## Hdhd5 Haloacid dehalogenase like hydrolase domain containing 5 in Rattus norvegicus

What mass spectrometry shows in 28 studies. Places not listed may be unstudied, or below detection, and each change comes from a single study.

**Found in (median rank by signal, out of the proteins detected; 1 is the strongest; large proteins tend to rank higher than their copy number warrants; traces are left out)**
NR8383 cells  #2000 of 6000 (1 study)
kidney tubules  #2100 of 5900 (1 study)
atrial cardiomyocytes  #1800 of 4400 (1 study)
kidney  #2400 of 7300 (3 studies, 1900 to 3300)
cerebellum molecular layer  #2200 of 5100 (1 study)
bone marrow mesenchymal stromal cells  #2600 of 7300 (1 study)
heart primordium  #2700 of 7200 (1 study)
cerebellar white matter  #2200 of 4900 (1 study)
testis  #2400 of 5600 (1 study)
primitive heart tube  #2700 of 7100 (1 study)
spinal cord  #2700 of 6700 (2 studies, 1700 to 3600)
INS-1E cells  #3400 of 10000 (1 study)
heart left ventricle  #2000 of 3300 (1 study)
glomerulus  #2700 of 6200 (1 study)
liver  #2300 of 4100 (5 studies, 2000 to 2700)
heart  #2900 of 6400 (3 studies, 2200 to 3300)
prostate  #2200 of 3900 (1 study)
hippocampus  #3300 of 8000 (3 studies, 2400 to 3300)
frontal cortex  #3000 of 5800 (2 studies, 2600 to 3400)
cardiomyocytes  #2500 of 4000 (1 study)
brain  #3300 of 6100 (2 studies, 2400 to 4200)
neurointermediate lobe of pituitary  #4200 of 6800 (1 study)

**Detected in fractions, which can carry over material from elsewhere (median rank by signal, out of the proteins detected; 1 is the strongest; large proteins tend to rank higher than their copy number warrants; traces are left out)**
INS-1E cells, membranes  #2200 of 9300 (1 study)

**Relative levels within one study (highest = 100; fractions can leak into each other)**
kidney 100, testis 69, skeletal muscle 55, lung 29
fractions of INS-1E cells: membranes 100, whole 62, nucleus 24

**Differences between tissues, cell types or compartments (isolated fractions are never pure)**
nucleus vs total lysate, in Rattus norvegicus INS-1E cells: 2.7x lower (n=3)
lung vs kidney, in Rattus norvegicus: 3.5x lower (n=4)
leg muscle vs kidney, in Rattus norvegicus: 1.7x lower (n=4)